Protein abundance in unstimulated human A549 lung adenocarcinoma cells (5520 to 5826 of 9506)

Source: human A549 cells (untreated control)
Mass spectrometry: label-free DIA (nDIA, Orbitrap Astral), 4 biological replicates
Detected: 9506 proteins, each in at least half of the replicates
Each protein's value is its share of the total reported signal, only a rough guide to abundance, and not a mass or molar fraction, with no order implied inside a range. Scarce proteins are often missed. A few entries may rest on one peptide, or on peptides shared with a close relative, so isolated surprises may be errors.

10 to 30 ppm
ABTB3, Ankyrin repeat- and BTB/POZ domain-containing protein 3
ACAD10, Acyl-CoA dehydrogenase family member 10
ACTR5, Actin-related protein 5
ADAMTSL4, ADAMTS-like protein 4
AFTPH, Aftiphilin
AGAP1, Arf-GAP with GTPase, ANK repeat and PH domain-containing protein 1
AJUBA, LIM domain-containing protein ajuba
AKAP10, A-kinase anchor protein 10, mitochondrial
AKT3, RAC-gamma serine/threonine-protein kinase
AMIGO2, Amphoterin-induced protein 2
ANGEL2, Protein angel homolog 2
ANK2, Ankyrin-2
ANKRD27, Ankyrin repeat domain-containing protein 27
APC, Adenomatous polyposis coli protein
ARAP3, Arf-GAP with Rho-GAP domain, ANK repeat and PH domain-containing protein 3
ARL5B, ADP-ribosylation factor-like protein 5B
ARMH3, Armadillo-like helical domain-containing protein 3
ARSA, Arylsulfatase A
ATAD5, ATPase family AAA domain-containing protein 5
ATG2A, Autophagy-related protein 2 homolog A
ATP10A, Phospholipid-transporting ATPase VA
ATP5MC2, ATP synthase F(0) complex subunit C2, mitochondrial
ATRN, Attractin
B3GLCT, Beta-1,3-glucosyltransferase
B4GALT7, Beta-1,4-galactosyltransferase 7
BCAP29, B-cell receptor-associated protein 29
BCL3, B-cell lymphoma 3 protein
BCL7C, B-cell CLL/lymphoma 7 protein family member C
BLOC1S4, Biogenesis of lysosome-related organelles complex 1 subunit 4
BLTP2, Bridge-like lipid transfer protein family member 2
BLTP3A, Bridge-like lipid transfer protein family member 3A
BORCS6, BLOC-1-related complex subunit 6
BPHL, Serine hydrolase BPHL
BRAP, BRCA1-associated protein
BRI3BP, BRI3-binding protein
BRWD1, Bromodomain and WD repeat-containing protein 1
C15orf40, UPF0235 protein C15orf40
CASC3, Protein CASC3
CCDC117, Coiled-coil domain-containing protein 117
CCDC127, Coiled-coil domain-containing protein 127
CCDC183, Coiled-coil domain-containing protein 183
CCDC90B, Coiled-coil domain-containing protein 90B, mitochondrial
CCN2, CCN family member 2
CDC20, Cell division cycle protein 20 homolog
CDC45, Cell division control protein 45 homolog
CDCA2, Cell division cycle-associated protein 2
CEBPZOS, Protein CEBPZOS
CENPA, Histone H3-like centromeric protein A
CENPU, Centromere protein U
CEP290, Centrosomal protein of 290 kDa
CEP41, Centrosomal protein of 41 kDa
CEP97, Centrosomal protein of 97 kDa
CFAP36, Cilia- and flagella-associated protein 36
CHPF2, Chondroitin sulfate glucuronyltransferase
CKS2, Cyclin-dependent kinases regulatory subunit 2
CLDN2, Claudin-2
CNBP, CCHC-type zinc finger nucleic acid binding protein
CNNM3, Metal transporter CNNM3
CNOT4, CCR4-NOT transcription complex subunit 4
CNPY4, Protein canopy homolog 4
CNTNAP1, Contactin-associated protein 1
COL12A1, Collagen alpha-1(XII) chain
COQ7, NADPH-dependent 3-demethoxyubiquinone 3-hydroxylase, mitochondrial
CRADD, Death domain-containing protein CRADD
CRTC1, CREB-regulated transcription coactivator 1
CUEDC2, CUE domain-containing protein 2
CWC25, Pre-mRNA-splicing factor CWC25 homolog
CXXC1, CXXC-type zinc finger protein 1
DCLK3, Serine/threonine-protein kinase DCLK3
DFFB, DNA fragmentation factor subunit beta
DICER1, Endoribonuclease Dicer
DNAJC16, DnaJ homolog subfamily C member 16
DNAJC5, DnaJ homolog subfamily C member 5
DYNC2I2, Cytoplasmic dynein 2 intermediate chain 2
E2F4, Transcription factor E2F4
E2F5, Transcription factor E2F5
EHMT2, Histone-lysine N-methyltransferase EHMT2
EIF4ENIF1, Eukaryotic translation initiation factor 4E transporter
ELL, RNA polymerase II elongation factor ELL
EMC10, ER membrane protein complex subunit 10
EPG5, Ectopic P granules protein 5 homolog
ERCC5, DNA excision repair protein ERCC-5
ETNK1, Ethanolamine kinase 1
EYA3, Protein phosphatase EYA3
FAAH, Fatty-acid amide hydrolase 1
FAM117B, Protein FAM117B
FAM120B, Constitutive coactivator of peroxisome proliferator-activated receptor gamma
FAM76B, Protein FAM76B
FAM83D, Protein FAM83D
FAM83G, Protein FAM83G
FBXO11, F-box only protein 11
FBXO21, F-box only protein 21
FBXO38, F-box only protein 38
FCGRT, IgG receptor FcRn large subunit p51
FGD4, FYVE, RhoGEF and PH domain-containing protein 4
FGF2, Fibroblast growth factor 2
FOXQ1, Forkhead box protein Q1
FUCA2, Plasma alpha-L-fucosidase
FYCO1, FYVE and coiled-coil domain-containing protein 1
GALNT14, Polypeptide N-acetylgalactosaminyltransferase 14
GEN1, Flap endonuclease GEN homolog 1
GGA3, ADP-ribosylation factor-binding protein GGA3
GGPS1, Geranylgeranyl pyrophosphate synthase
GON4L, GON-4-like protein
GPR89A/GPR89B, Golgi pH regulator A
GRB10, Growth factor receptor-bound protein 10
GTF3A, Transcription factor IIIA
GTPBP8, GTP-binding protein 8
GUF1, Translation factor GUF1, mitochondrial
HEATR5A, HEAT repeat-containing protein 5A
HIRA, Protein HIRA
HMG20B, SWI/SNF-related matrix-associated actin-dependent regulator of chromatin subfamily E member 1-related
HMGN4, High mobility group nucleosome-binding domain-containing protein 4
HNF1B, Hepatocyte nuclear factor 1-beta
HPDL, 4-hydroxyphenylpyruvate dioxygenase-like protein
HPS3, BLOC-2 complex member HPS3
HSP90AB4P, Putative heat shock protein HSP 90-beta 4
HTRA1, Serine protease HTRA1
IBTK, Inhibitor of Bruton tyrosine kinase
IGFBP3, Insulin-like growth factor-binding protein 3
INO80, Chromatin-remodeling ATPase INO80
INO80C, INO80 complex subunit C
INPP5K, Inositol polyphosphate 5-phosphatase K
INSR, Insulin receptor
IREB2, Iron-responsive element-binding protein 2
ITPKC, Inositol-trisphosphate 3-kinase C
ITPR1, Inositol 1,4,5-trisphosphate-gated calcium channel ITPR1
ITPR2, Inositol 1,4,5-trisphosphate-gated calcium channel ITPR2
JADE1, Protein Jade-1
KATNB1, Katanin p80 WD40 repeat-containing subunit B1
KDM5C, Lysine-specific demethylase 5C
KIAA2013, Uncharacterized protein KIAA2013
KMT2A, Histone-lysine N-methyltransferase 2A
LDAF1, Lipid droplet assembly factor 1
LMBRD1, Lysosomal cobalamin transport escort protein LMBD1
LONP2, Lon protease homolog 2, peroxisomal
LRCH3, DISP complex protein LRCH3
LRRC8D, Volume-regulated anion channel subunit LRRC8D
LRRC8E, Volume-regulated anion channel subunit LRRC8E
MACROD1, ADP-ribose glycohydrolase MACROD1
MADD, MAP kinase-activating death domain protein
MANBAL, Protein MANBAL
MAOA, Amine oxidase [flavin-containing] A
MAP1LC3A, Microtubule-associated protein 1 light chain 3 alpha
MAP2, Microtubule-associated protein 2
MATK, Megakaryocyte-associated tyrosine-protein kinase
MBD4, Methyl-CpG-binding domain protein 4
MBP, Myelin basic protein
MCEE, Methylmalonyl-CoA epimerase, mitochondrial
MED27, Mediator of RNA polymerase II transcription subunit 27
MED31, Mediator of RNA polymerase II transcription subunit 31
MED8, Mediator of RNA polymerase II transcription subunit 8
MELTF, Melanotransferrin
METTL15, 12S rRNA N(4)-cytidine methyltransferase METTL15
MFSD1, Lysosomal dipeptide transporter MFSD1
MIDN, Midnolin
MINDY3, Ubiquitin carboxyl-terminal hydrolase MINDY-3
MIS12, Protein MIS12 homolog
MITD1, MIT domain-containing protein 1
MORC3, MORC family CW-type zinc finger protein 3
MPP2, MAGUK p55 subfamily member 2
MRTFA, Myocardin-related transcription factor A
MST1R, Macrophage-stimulating protein receptor
MTARC2, Mitochondrial amidoxime reducing component 2
MTHFR, Methylenetetrahydrofolate reductase (NADPH)
MTMR10, Myotubularin-related protein 10
MTMR12, Myotubularin-related protein 12
MTMR9, Myotubularin-related protein 9
MVB12A, Multivesicular body subunit 12A
MYO18B, Unconventional myosin-XVIIIb
NAGA, Alpha-N-acetylgalactosaminidase
NAV1, Neuron navigator 1
NEO1, Neogenin
NES, Nestin
NFRKB, Nuclear factor related to kappa-B-binding protein
NIPSNAP3B, Protein NipSnap homolog 3B
NISCH, Nischarin
NKIRAS2, NF-kappa-B inhibitor-interacting Ras-like protein 2
NOL12, Nucleolar protein 12
NOPCHAP1, NOP protein chaperone 1
NOTCH2, Neurogenic locus notch homolog protein 2
NR2C2, Nuclear receptor subfamily 2 group C member 2
NR5A2, Nuclear receptor subfamily 5 group A member 2
NSL1, Kinetochore-associated protein NSL1 homolog
NSMCE2, E3 SUMO-protein ligase NSE2
NTHL1, Endonuclease III-like protein 1
ORC1, Origin recognition complex subunit 1
OSBPL2, Oxysterol-binding protein-related protein 2
OSGEPL1, tRNA N6-adenosine threonylcarbamoyltransferase, mitochondrial
PARD6B, Partitioning defective 6 homolog beta
PARL, Presenilin-associated rhomboid-like protein, mitochondrial
PCYOX1L, Prenylcysteine oxidase 1-like
PDE8A, High affinity cAMP-specific and IBMX-insensitive 3',5'-cyclic phosphodiesterase 8A
PEG10, Retrotransposon-derived protein PEG10
PIEZO1, Piezo-type mechanosensitive ion channel component 1
PIKFYVE, 1-phosphatidylinositol 3-phosphate 5-kinase
PIPSL, Putative PIP5K1A and PSMD4-like protein
PISD, Phosphatidylserine decarboxylase proenzyme, mitochondrial
PLEKHA5, Pleckstrin homology domain-containing family A member 5
PLXNA1, Plexin-A1
PMF1, Polyamine-modulated factor 1
POLB, DNA polymerase beta
POLR3D, DNA-directed RNA polymerase III subunit RPC4
PPFIA4, Liprin-alpha-4
PPP1R13L, RelA-associated inhibitor
PRCC, Proline-rich protein PRCC
PSMB10, Proteasome subunit beta type-10
PSMG4, Proteasome assembly chaperone 4
PTCD2, Pentatricopeptide repeat-containing protein 2, mitochondrial
PTGS2, Prostaglandin G/H synthase 2
PTPN14, Tyrosine-protein phosphatase non-receptor type 14
PTPRK, Receptor-type tyrosine-protein phosphatase kappa
PYGO2, Pygopus homolog 2
RAB11A, Ras-related protein Rab-11A
RAB24, Ras-related protein Rab-24
RAD51C, DNA repair protein RAD51 homolog 3
RALGAPA1, Ral GTPase-activating protein subunit alpha-1
RANBP9, Ran-binding protein 9
RASAL2, Ras GTPase-activating protein nGAP
RBMXL1, RNA binding motif protein, X-linked-like-1
RDH12, Retinol dehydrogenase 12
REEP4, Receptor expression-enhancing protein 4
RGS20, Regulator of G-protein signaling 20
RHOB, Rho-related GTP-binding protein RhoB
RPAIN, RPA-interacting protein
RPAP1, RNA polymerase II-associated protein 1
S100A2, Protein S100-A2
SDHAF4, Succinate dehydrogenase assembly factor 4, mitochondrial
SELENOS, Selenoprotein S
SENP1, Sentrin-specific protease 1
SERINC1, Serine incorporator 1
SFXN2, Sideroflexin-2
SGCD, Delta-sarcoglycan
SGPP1, Sphingosine-1-phosphate phosphatase 1
SHFL, Shiftless antiviral inhibitor of ribosomal frameshifting protein
SHPRH, E3 ubiquitin-protein ligase SHPRH
SIPA1, Signal-induced proliferation-associated protein 1
SIRT5, NAD-dependent protein deacylase sirtuin-5, mitochondrial
SKA3, Spindle and kinetochore-associated protein 3
SLC27A1, Long-chain fatty acid transport protein 1
SLC35F2, Solute carrier family 35 member F2
SLC7A11, Cystine/glutamate transporter
SLC7A2, Cationic amino acid transporter 2
SMAP2, Stromal membrane-associated protein 2
SMG6, Telomerase-binding protein EST1A
SMIM26, Small integral membrane protein 26
SPPL2A, Signal peptide peptidase-like 2A
SRGN, Serglycin
STBD1, Starch-binding domain-containing protein 1
STEEP1, STING ER exit protein
STK32C, Serine/threonine-protein kinase 32C
STK38L, Serine/threonine-protein kinase 38-like
STXBP5, Syntaxin-binding protein 5
SYNPO2, Synaptopodin-2
SYS1, Protein SYS1 homolog
TAF6, Transcription initiation factor TFIID subunit 6
TAPT1, Transmembrane anterior posterior transformation protein 1 homolog
TARBP1, tRNA (guanosine(18)-2'-O)-methyltransferase TARBP1
TAX1BP1, Tax1-binding protein 1
TBCK, TBC domain-containing protein kinase-like protein
TCF12, Transcription factor 12
TCF20, Transcription factor 20
TCF25, Ribosome quality control complex subunit TCF25
TDP1, Tyrosyl-DNA phosphodiesterase 1
TFDP1, Transcription factor Dp-1
TGFBRAP1, Transforming growth factor-beta receptor-associated protein 1
TK2, Thymidine kinase 2, mitochondrial
TLK2, Serine/threonine-protein kinase tousled-like 2
TMEM135, Transmembrane protein 135
TNRC18, Trinucleotide repeat-containing gene 18 protein
TNS4, Tensin-4
TOP3A, DNA topoisomerase 3-alpha
TP53, Cellular tumor antigen p53
TRAFD1, TRAF-type zinc finger domain-containing protein 1
TRAPPC6B, Trafficking protein particle complex subunit 6B
TRIM11, E3 ubiquitin-protein ligase TRIM11
TRIM6, Tripartite motif-containing protein 6
TSEN15, tRNA-splicing endonuclease subunit Sen15
TSPAN15, Tetraspanin-15
TTC21B, Tetratricopeptide repeat protein 21B
TUBGCP4, Gamma-tubulin complex component 4
TUBGCP5, Gamma-tubulin complex component 5
TYW1, S-adenosyl-L-methionine-dependent tRNA 4-demethylwyosine synthase TYW1
UGT1A8, UDP-glucuronosyltransferase 1A8
USP16, Ubiquitin carboxyl-terminal hydrolase 16
USP46, Ubiquitin carboxyl-terminal hydrolase 46
UTP23, rRNA-processing protein UTP23 homolog
VASN, Vasorin
VPS39, Vam6/Vps39-like protein
WDCP, WD repeat and coiled-coil-containing protein
WDR41, WD repeat-containing protein 41
WDR54, WD repeat-containing protein 54
WDR76, WD repeat-containing protein 76
WDR89, WD repeat-containing protein 89
WRN, Bifunctional 3'-5' exonuclease/ATP-dependent helicase WRN
XYLB, Xylulose kinase
YAF2, YY1-associated factor 2
ZDHHC6, Palmitoyltransferase ZDHHC6
ZFHX3, Zinc finger homeobox protein 3
ZNF143, Zinc finger protein 143
ZNF148, Zinc finger protein 148
ZNF384, Zinc finger protein 384
ZNF432, Zinc finger protein 432
ZNF787, Zinc finger protein 787
ZNF800, Zinc finger protein 800
ZNFX1, NFX1-type zinc finger-containing protein 1
ZWINT, Outer kinetochore KNL1 complex subunit ZWINT